## Homo sapiens HSPA12A (Heat shock 70 kDa protein 12A) [O43301] (entries 1 to 218 of 436)

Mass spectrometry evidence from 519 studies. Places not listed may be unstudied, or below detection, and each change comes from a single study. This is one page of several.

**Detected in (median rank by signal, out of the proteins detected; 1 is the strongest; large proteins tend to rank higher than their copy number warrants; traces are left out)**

* premotor cortex | no. 69 of 3700 (1 study)
* prefrontal cortex | no. 120 of 5000 (2 studies, 110 to 130)
* temporal cortex | no. 150 of 4800 (2 studies, 110 to 180)
* cerebral cortex | no. 190 of 5500 (5 studies, 170 to 1200)
* white matter | no. 120 of 2000 (6 studies, 63 to 220)
* brainstem | no. 180 of 4000 (1 study)
* substantia nigra | no. 160 of 3200 (4 studies, 110 to 370)
* brain | no. 190 of 4500 (4 studies, 85 to 430)
* sensorimotor cortex | no. 180 of 3200 (1 study)
* occipital cortex | no. 200 of 3800 (1 study)
* parietal cortex | no. 200 of 3700 (1 study)
* entorhinal cortex | no. 240 of 4800 (1 study)
* retina | no. 230 of 4100 (2 studies, 210 to 240)
* amygdala | no. 150 of 1700 (1 study)
* motor cortex | no. 200 of 3000 (1 study)
* middle temporal gyrus | no. 220 of 3200 (1 study)
* hippocampus | no. 250 of 4100 (4 studies, 150 to 380)
* CA1 region of hippocampus | no. 290 of 5300 (1 study)
* trigeminal ganglion | no. 190 of 2300 (1 study)
* temporal lobe | no. 280 of 3800 (1 study)
* brain parenchyma | no. 110 of 570 (1 study)
* perirhinal cortex | no. 350 of 4900 (1 study)
* peripheral nerve | no. 110 of 450 (1 study)
* dentate gyrus | no. 360 of 4900 (1 study)
* vestibular schwannoma | no. 120 of 530 (1 study)
* 143B cells | no. 400 of 4500 (1 study)
* SUIT-2.028 cells | no. 260 of 1700 (1 study)
* Purkinje cells | no. 360 of 3400 (1 study)
* glomerulus | no. 260 of 1600 (6 studies, 110 to 620)
* frontal cortex | no. 380 of 3500 (6 studies, 110 to 1300)
* olfactory bulb | no. 350 of 3000 (2 studies, 300 to 400)
* cerebellum | no. 430 of 3700 (5 studies, 180 to 690)
* medulla oblongata | no. 390 of 2900 (1 study)
* iPSC-derived neurons | no. 610 of 6900 (5 studies, 340 to 3900)
* kidney tubulointerstitium | no. 600 of 6800 (1 study)
* sural nerve | no. 220 of 920 (1 study)
* ovary | no. 480 of 3600 (2 studies, 430 to 520)
* adrenal gland | no. 630 of 6300 (3 studies, 590 to 880)
* brain capillary | no. 160 of 390 (1 study)
* 451Lu cells | no. 520 of 4000 (1 study)
* midbrain organoids | no. 560 of 4400 (2 studies, 520 to 600)
* renal proximal tubular epithelial cells (Homo sapiens with BK polyomavirus) | no. 730 of 7500 (1 study)
* renal proximal tubular epithelial cells | no. 760 of 7500 (1 study)
* cortical organoids | no. 610 of 4900 (4 studies, 380 to 1600)
* iris | no. 460 of 2800 (1 study)
* subcutaneous adipose tissue | no. 510 of 3100 (4 studies, 310 to 560)
* visceral adipose tissue | no. 440 of 2300 (3 studies, 290 to 590)
* SW1710 cells | no. 470 of 2500 (1 study)
* adipocytes | no. 570 of 3700 (2 studies, 350 to 790)
* dorsolateral prefrontal cortex | no. 520 of 2800 (1 study)
* glomeruli | no. 420 of 1600 (3 studies, 340 to 530)
* femoral artery | no. 670 of 3600 (1 study)
* kidney cortex | no. 760 of 4600 (2 studies, 660 to 850)
* skeletal muscle myotubes | no. 640 of 3300 (1 study)
* mitral valve | no. 620 of 3000 (1 study)
* breast | no. 890 of 5900 (3 studies, 870 to 2400)
* kidney organoids | no. 760 of 4200 (1 study)
* kidney tubules | no. 840 of 5000 (1 study)
* hippocampal graft (Homo sapiens with Mus musculus) | no. 1100 of 7600 (1 study)
* cerebral arteries | no. 260 of 430 (1 study)
* uterosacral ligament | no. 380 of 870 (1 study)
* induced neurons | no. 990 of 5900 (5 studies, 500 to 1400)
* kidney | no. 740 of 3100 (8 studies, middle half 620 to 870)
* synovial membrane | no. 1100 of 7000 (1 study)
* meninges | no. 660 of 2400 (1 study)
* temporal artery | no. 870 of 4200 (1 study)
* glioblastoma tumor | no. 770 of 3100 (1 study)
* cerebellar cortex | no. 480 of 1100 (2 studies, 440 to 520)
* SK-N-BE(2) cells | no. 1100 of 5600 (1 study)
* iPSC-derived neuronal cells | no. 1300 of 7600 (1 study)
* appendix | no. 660 of 2000 (1 study)
* synovial fibroblasts | no. 1200 of 6000 (1 study)
* spinal cord | no. 440 of 820 (1 study)
* iPSC-derived dopaminergic neurons | no. 1500 of 8800 (1 study)
* lymph node perfusate | no. 610 of 1500 (1 study)
* SK-N-BE(2) cells (Homo sapiens with Human alphaherpesvirus 3) | no. 1200 of 5600 (1 study)
* thoracic aorta | no. 1300 of 6800 (1 study)
* iPSC-derived neural cells | no. 1500 of 8300 (1 study)
* pancreatic stroma | no. 1200 of 5300 (1 study)
* right atrium | no. 1200 of 5200 (2 studies)
* adrenal medulla | no. 820 of 2400 (1 study)
* kidney tubular epithelial cells | no. 1600 of 9200 (1 study)
* pancreatic tumor | no. 1600 of 8200 (2 studies, 1200 to 2000)
* meningioma | no. 820 of 2100 (1 study)
* epiretinal membrane | no. 600 of 1200 (1 study)
* high-grade glioma | no. 1000 of 3500 (2 studies, 570 to 1500)
* bone marrow stromal stem cells | no. 1100 of 3700 (1 study)
* colon | no. 1200 of 4300 (4 studies, 990 to 2400)
* iPSC-derived astrocytes | no. 1500 of 6900 (3 studies, 1000 to 4500)
* left atrium | no. 1400 of 5300 (1 study)
* heart left ventricle | no. 1400 of 5500 (3 studies, 1300 to 2100)
* testis | no. 1300 of 3900 (2 studies)
* astrocytes | no. 1600 of 5600 (1 study)
* occipital artery | no. 1400 of 4200 (1 study)
* iPSC-derived astrocytes (Homo sapiens with JC polyomavirus) | no. 1900 of 7600 (1 study)
* medulloblastoma | no. 2000 of 7700 (2 studies, 1700 to 2200)
* iPSC-derived cortical neurons | no. 1700 of 5500 (2 studies, 490 to 2900)
* neuroblastoma cells | no. 930 of 1600 (1 study)
* TIG-3 cells | no. 2000 of 6700 (1 study)
* right atrial appendage | no. 1500 of 3900 (1 study)
* craniopharyngioma | no. 1500 of 3600 (1 study)
* medulloblastoma tumor | no. 2200 of 8300 (1 study)
* valve interstitial cells | no. 2200 of 7600 (1 study)
* fibroblasts (Homo sapiens with human cytomegalovirus) | no. 2100 of 6600 (1 study)
* SW620 cells | no. 2200 of 7200 (2 studies, 1200 to 3100)
* myocardium | no. 2000 of 6000 (1 study)
* mesangial cells | no. 2100 of 6800 (1 study)
* ovarian carcinoma | no. 1700 of 4400 (1 study)
* iPSC-derived midbrain dopaminergic neurons | no. 2100 of 6800 (2 studies, 1500 to 2800)
* infrarenal aorta | no. 1300 of 2300 (1 study)
* skeletal muscle | no. 1800 of 4700 (3 studies, 1800 to 2300)
* LS1034 cells | no. 2300 of 7900 (1 study)
* lentoid bodies | no. 2500 of 8700 (1 study)
* COR-L24 cells | no. 2400 of 8500 (1 study)
* astrocytes (Homo sapiens with Human immunodeficiency virus 1 with Severe acute respiratory syndrome coronavirus 2) | no. 2000 of 5600 (1 study)
* brown adipocytes | no. 1500 of 3100 (1 study)
* fibroblasts (Homo sapiens with Murine respirovirus) | no. 2300 of 7300 (1 study)
* astrocytes (Homo sapiens with Severe acute respiratory syndrome coronavirus 2) | no. 2100 of 5600 (1 study)
* MNT-1 cells | no. 2100 of 5800 (2 studies, 1800 to 2400)
* bone marrow mesenchymal stromal cells | no. 1900 of 4800 (2 studies, 1800 to 2000)
* coronary artery smooth muscle cells | no. 1700 of 3600 (2 studies, 1400 to 2000)
* left ventricle | no. 1900 of 4700 (4 studies, 1600 to 2400)
* A549 cells (Homo sapiens with Simian adenovirus Y25 with Severe acute respiratory syndrome coronavirus 2) | no. 2300 of 6400 (1 study)
* thyroid | no. 1300 of 2200 (1 study)
* U2OS cells | no. 2400 of 7000 (8 studies, middle half 2100 to 3200)
* pheochromocytoma cells | no. 1700 of 3600 (1 study)
* SUIT-2 cells | no. 1300 of 2100 (1 study)
* glioblastoma cells | no. 2400 of 6800 (4 studies, 180 to 4100)
* RCC4 cells | no. 2400 of 6300 (1 study)
* HFFF-TERT fibroblasts (Homo sapiens with human cytomegalovirus) | no. 2200 of 5800 (1 study)
* 1BR3-hTERT cells | no. 2600 of 7400 (1 study)
* skin | no. 2000 of 4700 (5 studies, 1700 to 3200)
* urinary bladder | no. 2000 of 4600 (1 study)
* tumor | no. 2400 of 6200 (1 study)
* cancer-associated fibroblasts | no. 2500 of 6700 (2 studies, 1400 to 3500)
* jejunal enteroids | no. 2500 of 6700 (1 study)
* ovarian tumor | no. 2600 of 7300 (3 studies, 2100 to 4000)
* colon submucosa/wall | no. 1700 of 3000 (1 study)
* aortic valve | no. 1900 of 3800 (1 study)
* cardiac fibroblasts | no. 2000 of 3900 (1 study)
* proximal tubular epithelial cells | no. 2500 of 6400 (1 study)
* left atrial appendage | no. 1500 of 2200 (1 study)
* pancreas | no. 2300 of 5500 (2 studies, 2100 to 2600)
* induced hepatocytes | no. 2400 of 5900 (1 study)
* meibomian gland carcinoma cells | no. 2000 of 3800 (1 study)
* cultured breast cell line | no. 2700 of 6900 (1 study)
* germinal vesicle oocytes | no. 2500 of 6000 (1 study)
* exocrine pancreas parenchyma | no. 2500 of 5900 (1 study)
* K029A cells | no. 2600 of 6600 (1 study)
* MRC-5 cells (Homo sapiens with Simian adenovirus Y25 with Severe acute respiratory syndrome coronavirus 2) | no. 2500 of 5900 (1 study)
* hepatic progenitor cells | no. 1900 of 3400 (1 study)
* LX-2 cells | no. 2800 of 7300 (2 studies, 2400 to 3300)
* colon mucosa | no. 2200 of 4600 (2 studies, 1800 to 2700)
* lung | no. 2600 of 5800 (5 studies, 1400 to 3800)
* left ventricle myocardium | no. 1800 of 2800 (1 study)
* WaGa cells (Homo sapiens with Merkel cell polyomavirus) | no. 2200 of 4200 (1 study)
* 2-cell embryo | no. 2700 of 6100 (1 study)
* pancreatic neuroendocrine neoplasm | no. 2800 of 7000 (1 study)
* mesenchymal stem cells | no. 2400 of 4800 (2 studies, 1200 to 3600)
* melanoma | no. 2700 of 6100 (2 studies, 2500 to 2900)
* olfactory mucosa | no. 2000 of 3300 (1 study)
* AsPC-1 cells | no. 2500 of 5300 (2 studies, 1600 to 3400)
* HFFF-TERT fibroblasts (Homo sapiens with Human betaherpesvirus 5) | no. 2900 of 7000 (2 studies, 2400 to 3400)
* hTERT RPE-1 cells | no. 3100 of 7800 (2 studies, 2400 to 3700)
* heart | no. 2300 of 4200 (3 studies, 1300 to 2600)
* MEL202 R625G-DEG cells | no. 3100 of 7900 (1 study)
* HCT116 cells | no. 2800 of 6500 (20 studies, middle half 2500 to 3400)
* IMR-90 cells | no. 3000 of 7500 (1 study)
* SH-SY5Y cells | no. 3000 of 7500 (9 studies, middle half 2200 to 4700)
* A549-ACE2 cells | no. 2600 of 5300 (2 studies, 2200 to 2900)
* Flp-In T-REx 293 cells | no. 3200 of 8300 (1 study)
* Caki-2 cells | no. 2000 of 3300 (1 study)
* hepatic stellate cells | no. 2800 of 6400 (1 study)
* iPSC-derived cardioids | no. 2400 of 4600 (1 study)
* PeTa cells | no. 2200 of 3700 (1 study)
* fibroblasts | no. 3000 of 6800 (3 studies, 2200 to 4300)
* MRC-5 cells | no. 2500 of 4700 (2 studies, 2400 to 2600)
* hepatocyte-like cells | no. 2100 of 3300 (1 study)
* HFFF-TERT fibroblasts | no. 3000 of 6900 (2 studies, 2500 to 3500)
* skin fibroblasts | no. 2400 of 4300 (6 studies, 1400 to 3000)
* SW480 cells | no. 3000 of 6900 (7 studies, 770 to 3800)
* thyroid gland | no. 2400 of 4100 (2 studies, 2000 to 2700)
* HCCLM3 cells | no. 2800 of 5800 (1 study)
* retinal pigment epithelium | no. 3100 of 7100 (1 study)
* A549 cells (Homo sapiens with Severe acute respiratory syndrome coronavirus 2) | no. 2900 of 6000 (2 studies, 2700 to 3000)
* KYSE-270 cells | no. 3400 of 8300 (1 study)
* liver | no. 2800 of 5800 (4 studies, 1100 to 4200)
* muscle-tendon tissue | no. 2000 of 3000 (1 study)
* HFFF-TERT fibroblasts (Homo sapiens with Vaccinia virus) | no. 3100 of 6900 (2 studies, 2700 to 3500)
* colorectal cancer organoids | no. 3000 of 6300 (2 studies, 2900 to 3100)
* U-87 MG cells | no. 2800 of 5500 (2 studies, 1200 to 4300)
* SKOV3-IP1 cells | no. 3000 of 6300 (1 study)
* HepG2 cells | no. 3200 of 7200 (14 studies, middle half 2600 to 3800)
* GSC456 glioblastoma stem cells | no. 3200 of 7000 (1 study)
* KCNR cells | no. 3600 of 8700 (1 study)
* cerebral organoids | no. 3200 of 6800 (5 studies, 1700 to 5000)
* NCI-H929 cells | no. 3600 of 8500 (1 study)
* A549-ACE2 cells (Homo sapiens with Severe acute respiratory syndrome coronavirus 2) | no. 2900 of 5500 (2 studies)
* A549 cells (Homo sapiens with Human adenovirus C serotype 5) | no. 3000 of 5600 (1 study)
* GP2d cells | no. 3100 of 6200 (1 study)
* stem cell-derived cardiomyocyte aggregates | no. 2500 of 4000 (1 study)
* A549 cells | no. 3300 of 6700 (22 studies, middle half 2600 to 3800)
* cancer cell lines | no. 3200 of 6600 (1 study)
* kidney endothelial cells | no. 3700 of 8500 (1 study)
* iPSC-derived cardiomyocytes | no. 3700 of 8500 (2 studies, 3600 to 3700)
* soleus muscle | no. 2800 of 4700 (2 studies, 2200 to 3300)
* A549 cells (Homo sapiens with Influenza A virus) | no. 3400 of 7100 (4 studies, 3000 to 3700)
* glioma stem cells | no. 3800 of 8500 (2 studies)
* A549-ACE2 cells (Homo sapiens with Severe acute respiratory syndrome-related coronavirus) | no. 2800 of 4800 (1 study)
* breast tumor | no. 2900 of 4900 (3 studies, 1600 to 3300)
* SK-MEL-239 cells | no. 2800 of 4700 (1 study)
* osteoblasts | no. 3500 of 7100 (1 study)
* intestinal epithelial cell monolayers | no. 3100 of 5500 (1 study)
* HEK293 cells | no. 3600 of 7100 (25 studies, middle half 2900 to 4400)
* Merkel cell carcinoma xenograft tumor (Homo sapiens with Mus musculus) | no. 4400 of 11000 (1 study)
* Huh7 cells (Homo sapiens with Severe acute respiratory syndrome coronavirus 2) | no. 2800 of 4200 (1 study)
* blastocyst | no. 3300 of 5800 (1 study)
* HaCaT cells | no. 3900 of 8400 (3 studies, 3500 to 4600)